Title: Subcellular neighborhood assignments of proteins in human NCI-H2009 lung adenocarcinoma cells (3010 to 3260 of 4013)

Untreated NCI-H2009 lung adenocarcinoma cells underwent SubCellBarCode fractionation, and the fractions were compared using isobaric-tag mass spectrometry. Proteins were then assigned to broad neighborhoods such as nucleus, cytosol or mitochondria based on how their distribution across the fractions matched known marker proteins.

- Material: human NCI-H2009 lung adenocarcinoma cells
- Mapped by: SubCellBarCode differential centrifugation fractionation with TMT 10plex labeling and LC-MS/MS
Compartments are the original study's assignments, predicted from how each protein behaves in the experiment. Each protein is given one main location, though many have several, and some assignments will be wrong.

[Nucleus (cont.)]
gene	accession	note
PRCC	Q92733	
PRCP	P42785	annotated in UniProt as lysosome
PRDM10	Q9NQV6	
PRDM15	P57071	
PRDM2	Q13029	
PRDM4	Q9UKN5	
PRDX4	Q13162	annotated in UniProt as cytoplasm and endoplasmic reticulum
PRIM1	P49642	
PRIM2	P49643	
PRKCSH	P14314	annotated in UniProt as endoplasmic reticulum
PRKDC	P78527	
PRKRA	O75569	annotated in UniProt as cytoplasm and perinuclear region
PRKRIP1	Q9H875	
PRMT6	Q96LA8	
PRPF18	Q99633	
PRPF19	Q9UMS4	
PRPF3	O43395	
PRPF31	Q8WWY3	
PRPF38A	Q8NAV1	
PRPF38B	Q5VTL8	
PRPF39	Q86UA1	
PRPF4	O43172	
PRPF40A	O75400	
PRPF40B	Q6NWY9	
PRPF6	O94906	
PRPH	P41219	annotated in UniProt as cytoplasm and cytoskeleton
PRR12	Q9ULL5	
PRR14	Q9BWN1	
PRR14L	Q5THK1	
PRR3	P79522	
PRRC2A	P48634	
PRRC2B	Q5JSZ5	
PRRC2C	Q9Y520	annotated in UniProt as cytoplasm and stress granule
PSMC3IP	Q9P2W1	
PSME3	P61289	
PSPC1	Q8WXF1	
PTBP1	P26599	
PTBP2	Q9UKA9	
PTMS	P20962	
PTP4A1	Q93096	
PTP4A3	O75365	annotated in UniProt as cell membrane and early endosome
PUF60	Q9UHX1	
PUM1	Q14671	annotated in UniProt as cytoplasm and p-body
PUM3	Q15397	
PURA	Q00577	
PURB	Q96QR8	
PUS1	Q9Y606	
PUS10	Q3MIT2	
PUS3	Q9BZE2	
PUS7L	Q9H0K6	
PWWP2A	Q96N64	
PWWP2B	Q6NUJ5	
PYGO2	Q9BRQ0	
QKI	Q96PU8	
QRICH1	Q2TAL8	
QRSL1	Q9H0R6	annotated in UniProt as mitochondrion
QSER1	Q2KHR3	
RAB11FIP3	O75154	annotated in UniProt as endosome membrane and recycling endosome membrane
RAB11FIP4	Q86YS3	annotated in UniProt as endosome and cytoplasm
RAD17	O75943	
RAD18	Q9NS91	
RAD21	O60216	
RAD50	Q92878	
RAD51AP1	Q96B01	
RAD51B	O15315	
RAD51C	O43502	
RAD51D	O75771	
RAD54B	Q9Y620	
RAD54L	Q92698	
RAD54L2	Q9Y4B4	
RAD9A	Q99638	
RAI1	Q7Z5J4	
RALY	Q9UKM9	
RANBP3	Q9H6Z4	
RARA	P10276	
RARG	P13631	
RASA3	Q14644	annotated in UniProt as cell membrane
RAVER1	Q8IY67	
RAVER2	Q9HCJ3	
RBAK	Q9NYW8	
RBBP4	Q09028	
RBBP5	Q15291	
RBBP6	Q7Z6E9	
RBBP7	Q16576	
RBBP8	Q99708	
RBBP8NL	Q8NC74	
RBFOX2	O43251	
RBL1	P28749	
RBL2	Q08999	
RBM12	Q9NTZ6	
RBM12B	Q8IXT5	
RBM15	Q96T37	
RBM15B	Q8NDT2	
RBM17	Q96I25	
RBM18	Q96H35	
RBM19	Q9Y4C8	
RBM22	Q9NW64	
RBM23	Q86U06	
RBM25	P49756	
RBM26	Q5T8P6	
RBM27	Q9P2N5	
RBM3	P98179	
RBM33	Q96EV2	
RBM34	P42696	
RBM39	Q14498	
RBM4	Q9BWF3	
RBM41	Q96IZ5	
RBM42	Q9BTD8	
RBM45	Q8IUH3	
RBM47	A0AV96	
RBM8A	Q9Y5S9	
RBMS1	P29558	
RBMS2	Q15434	
RBMX	P38159	
RBMX2	Q9Y388	
RBMXL1	Q96E39	
RBPJ	Q06330	
RC3H2	Q9HBD1	annotated in UniProt as cytoplasm and p-body
RCC1	P18754	
RCC2	Q9P258	
RCL1	Q9Y2P8	
RCN1	Q15293	annotated in UniProt as endoplasmic reticulum
RCN3	Q96D15	annotated in UniProt as endoplasmic reticulum
RCOR1	Q9UKL0	
RCOR3	Q9P2K3	
RECQL	P46063	
RECQL4	O94761	
RECQL5	O94762	
REPIN1	Q9BWE0	
RERE	Q9P2R6	
REST	Q13127	
REV3L	O60673	
REXO1	Q8N1G1	
REXO4	Q9GZR2	
RFC1	P35251	
RFC2	P35250	
RFC3	P40938	
RFC4	P35249	
RFC5	P40937	
RFLNB	Q8N5W9	annotated in UniProt as cytoplasm and cytoskeleton
RFTN1	Q14699	annotated in UniProt as cell membrane and cytoplasm
RFWD2	X5D2S9	
RFWD3	Q6PCD5	
RFX1	P22670	
RFX3	P48380	
RFX5	P48382	
RFX7	Q2KHR2	
RFXANK	O14593	
RFXAP	O00287	
RGS2	P41220	
RING1	Q06587	
RIOX1	Q9H6W3	
RIOX2	Q8IUF8	
RLF	Q13129	
RMDN1	Q96DB5	annotated in UniProt as cytoplasm and cytoskeleton
RMI1	Q9H9A7	
RMND5B	Q96G75	annotated in UniProt as cytoplasm and cytosol
RNASEH1	O60930	annotated in UniProt as cytoplasm
RNASEH2A	O75792	
RNASEH2B	Q5TBB1	
RNASEH2C	Q8TDP1	
RNASET2	O00584	annotated in UniProt as secreted and lysosome
RNF111	Q6ZNA4	
RNF113A	O15541	
RNF114	Q9Y508	
RNF138	Q8WVD3	
RNF168	Q8IYW5	
RNF169	Q8NCN4	
RNF20	Q5VTR2	
RNF216	Q9NWF9	annotated in UniProt as cytoplasm and cytoplasmic vesicle
RNF220	Q5VTB9	
RNF4	P78317	
RNF40	O75150	
RNF8	O76064	
RNMT	O43148	
RNPS1	Q15287	
RP9	Q8TA86	
RPA1	P27694	
RPA2	P15927	
RPA3	P35244	
RPAIN	Q86UA6	
RPF1	Q9H9Y2	
RPF2	Q9H7B2	
RPL10	P27635	annotated in UniProt as cytoplasm
RPL10A	P62906	annotated in UniProt as cytoplasm
RPL10L	Q96L21	annotated in UniProt as cytoplasm
RPL11	P62913	
RPL12	P30050	annotated in UniProt as cytoplasm
RPL13	P26373	annotated in UniProt as cytoplasm
RPL13A	P40429	annotated in UniProt as cytoplasm
RPL14	P50914	annotated in UniProt as cytoplasm
RPL15	P61313	annotated in UniProt as cytoplasm
RPL18	Q07020	annotated in UniProt as cytoplasm and cytosol
RPL18A	Q02543	annotated in UniProt as cytoplasm
RPL19	P84098	annotated in UniProt as cytoplasm
RPL21	P46778	annotated in UniProt as cytoplasm and cytosol
RPL22	P35268	annotated in UniProt as cytoplasm
RPL22L1	Q6P5R6	
RPL23A	P62750	
RPL24	P83731	annotated in UniProt as cytoplasm
RPL26L1	Q9UNX3	
RPL27	P61353	annotated in UniProt as cytoplasm and cytosol
RPL27A	P46776	annotated in UniProt as cytoplasm
RPL28	P46779	annotated in UniProt as cytoplasm
RPL29	P47914	annotated in UniProt as cytoplasm
RPL3	P39023	
RPL30	P62888	annotated in UniProt as cytoplasm
RPL31	P62899	annotated in UniProt as cytoplasm
RPL32	P62910	annotated in UniProt as cytoplasm
RPL34	P49207	annotated in UniProt as cytoplasm and cytosol
RPL35	P42766	annotated in UniProt as cytoplasm
RPL35A	P18077	annotated in UniProt as cytoplasm
RPL36AL	Q969Q0	annotated in UniProt as cytoplasm
RPL37	P61927	annotated in UniProt as cytoplasm
RPL37A	P61513	annotated in UniProt as cytoplasm
RPL3L	Q92901	
RPL4	P36578	annotated in UniProt as cytoplasm
RPL5	P46777	
RPL6	Q02878	annotated in UniProt as cytoplasm and cytosol
RPL7	P18124	annotated in UniProt as cytoplasm
RPL7A	P62424	annotated in UniProt as cytoplasm
RPL7L1	Q6DKI1	
RPL8	P62917	annotated in UniProt as cytoplasm
RPL9	A0A2R8Y5Y7	
RPLP0	P05388	
RPLP1	P05386	
RPLP2	P05387	
RPP14	O95059	
RPP25	Q9BUL9	
RPP25L	Q8N5L8	
RPP30	P78346	
RPP38	P78345	
RPP40	O75818	
RPRD1A	Q96P16	
RPRD1B	Q9NQG5	
RPRD2	Q5VT52	
RPS10	P46783	
RPS11	P62280	
RPS12	P25398	
RPS13	P62277	
RPS14	P62263	
RPS15	P62841	annotated in UniProt as cytoplasm
RPS16	P62249	
RPS17	P08708	
RPS19	P39019	
RPS19BP1	Q86WX3	
RPS2	P15880	
RPS21	P63220	annotated in UniProt as cytoplasm and cytosol
RPS24	P62847	
RPS26	P62854	annotated in UniProt as cytoplasm and cytosol
RPS27A	P62979	